== PE 34:3 ==

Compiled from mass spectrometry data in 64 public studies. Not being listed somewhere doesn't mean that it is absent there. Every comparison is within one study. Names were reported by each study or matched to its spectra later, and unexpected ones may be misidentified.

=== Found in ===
• liver (Mus musculus)	9 studies
• blood plasma (Homo sapiens)	6 studies
• cerebral cortex (Mus musculus)	4 studies
• retina (Mus musculus)	3 studies
• sciatic nerve (Mus musculus)	3 studies
• blood plasma (Mus musculus)	3 studies
• blood serum (Mus musculus)	3 studies
• head (Drosophila melanogaster)	2 studies
• blood serum (Homo sapiens)	2 studies
• Huh-7 Lok cells (Homo sapiens)	2 studies
• brain (Mus musculus)	2 studies
• feces (Mus musculus)	2 studies
• kidney (Mus musculus)	2 studies
• skeletal muscle (Mus musculus)	2 studies
• basal ganglia (Mus musculus)	2 studies
• cerebellum (Mus musculus)	2 studies
• hippocampus (Mus musculus)	2 studies
• hypothalamus (Mus musculus)	2 studies
• medulla (Mus musculus)	2 studies
• midbrain (Mus musculus)	2 studies
• olfactory bulb (Mus musculus)	2 studies
• pons (Mus musculus)	2 studies
• thalamus (Mus musculus)	2 studies
• eggs (Aedes albopictus)	1 study
• shoot (Arabidopsis thaliana)	1 study
• seed (Arabidopsis thaliana)	1 study
• leaf (Arabidopsis thaliana)	1 study
• root (Arabidopsis thaliana)	1 study
• follicular fluid (Bos taurus)	1 study
• white adipose tissue (Homo sapiens)	1 study
• Huh7 cells (Homo sapiens)	1 study
• subcutaneous adipose tissue (Homo sapiens)	1 study
• GSC 8-11 cells (Homo sapiens)	1 study
• pancreatic cyst fluid (Homo sapiens)	1 study
• skeletal muscle (Homo sapiens)	1 study
• muscle (Homo sapiens)	1 study
• liver (Homo sapiens)	1 study
• BT-549 cells (Homo sapiens)	1 study
• prostate (Homo sapiens)	1 study
• 22Rv1 cells (Homo sapiens)	1 study
• hepatocytes (Homo sapiens)	1 study
• cord blood plasma (Homo sapiens)	1 study
• brain organoids (Homo sapiens)	1 study
• frontal cortex (Homo sapiens)	1 study
• Hep3B cells (Homo sapiens)	1 study
• brown adipose tissue (Mus musculus)	1 study
• dorsal root ganglion (Mus musculus)	1 study
• epididymal adipose tissue (Mus musculus)	1 study
• CH12 cells (Mus musculus)	1 study
• lung airways (Mus musculus)	1 study
• spinal cord (Mus musculus)	1 study
• heart (Mus musculus)	1 study
• lung (Mus musculus)	1 study
• CD8+ T cells (Mus musculus)	1 study
• blood plasma (Rattus norvegicus)	1 study
• supraspinatus muscle (Rattus norvegicus)	1 study
• distal colon (Rattus norvegicus)	1 study
• colon (Rattus norvegicus)	1 study
• intestinal neoplasm (Rattus norvegicus)	1 study
• cultured cells (Trypanosoma brucei brucei)	1 study

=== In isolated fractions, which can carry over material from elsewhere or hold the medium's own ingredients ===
• corpus luteum, lipid droplets (Bos taurus)	1 study
• frontal cortex, extracellular vesicles (Homo sapiens)	1 study
• skeletal muscle, mitochondria (Mus musculus)	1 study
• gastrocnemius muscle, mitochondria (Rattus norvegicus)	1 study
• kidney cortex, mitochondria (Rattus norvegicus)	1 study

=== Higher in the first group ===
• db/db diabetic vs db/m control, in blood plasma of mice: 2.9x (n=5)
• delivery vs first trimester, in maternal blood plasma from pregnant women: 3.6x (n=56)
• delivery vs first trimester, in plasma of pregnant women: 2.5x (n=44)
• deoxycholic acid in drinking water vs plain water, both on high-fat diet, in serum of adult male C57BL/6 mice: 1.6x (n=11)
• TgLC vs TgL mice after tamoxifen, both fasted, in serum of adult mice: 7.2x (n=4)
• Fads2 knockout vs wild type, in brain of 8-10 week old male C57BL/6J mice: 2.2x (n=3)
• Cre-positive (Myrf loss) vs Cre-negative, 6 weeks after tamoxifen, in brain of Plp1-iCKO-Myrf mice: 6.8x (n=3)
• eleostearic acid (25 µM, 8 h) vs vehicle, both with non-targeting siRNA, in human BT-549 breast cancer cells: 4.4x (n=3)
• eleostearic acid (25 µM, 8 h) vs vehicle, both with ACSL1 siRNA, in human BT-549 breast cancer cells: 4.9x (n=3)
• phosphoethanolamine (1 day) vs control medium, in activated OT-I CD8+ T cells from mice expanded in culture: 5.4x (n=5)
• phosphoethanolamine (3 days) vs control medium, in activated OT-I CD8+ T cells from mice expanded in culture: 5x (n=5)
• phosphoethanolamine (5 days) vs control medium, in activated OT-I CD8+ T cells from mice expanded in culture: 4x (n=5)
• fish oil vs control, in colon of rats: 1.8x (n=3)
• Altered Schaedler Flora colonization vs germ-free, in feces of adult C57BL/6 mice: 48x (n=7)
• specific-pathogen-free microbiota vs germ-free, in feces of adult C57BL/6 mice: 2.7x (n=6)
• CHCHD10 S55L mutant vs wild type, both on control diet, in heart of 75-day-old mice: 2.9x (n=8)
• Fads2 knockout vs wild type, in liver of 8-10 week old male C57BL/6J mice: 2.9x (n=3)
• TgLC (tamoxifen-induced LIF) vs TgL control, both fasted, in liver of TgL and TgLC transgenic mice injected with tamoxifen: 1.9x (n=8)
• Cre-positive (Myrf loss) vs Cre-negative, 18 weeks after tamoxifen, in spinal cord of Plp1-iCKO-Myrf mice: 2.2x (n=8)
• Cre-positive (Myrf loss) vs Cre-negative, 24 weeks after tamoxifen, in spinal cord of Plp1-iCKO-Myrf mice: 2.6x (n=3)
• 10 days after rotator cuff tear vs before tear, in left supraspinatus muscle of rats: 1.8x (n=5)
• 30 days after rotator cuff tear vs before tear, in left supraspinatus muscle of rats: 2x (n=5)

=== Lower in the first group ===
• high-fat diet vs chow diet, both with plain water, in serum of adult male C57BL/6 mice: 2.4x (n=11)
• fasted vs fed in TgL mice after tamoxifen, in serum of adult mice: 4.7x (n=4)
• high fat diet vs control diet, in CHCHD10 S55L heterozygous mice, in heart of 75-day-old mice: 3x (n=8)
• oleic acid (24 h) vs basal medium, in wild-type PNPLA3 cells, in human Hep3B cells expressing wild-type PNPLA3: 1.9x (n=12)

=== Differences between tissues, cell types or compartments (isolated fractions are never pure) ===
• cord blood vs first trimester maternal plasma, in Homo sapiens: 5x lower (n=44)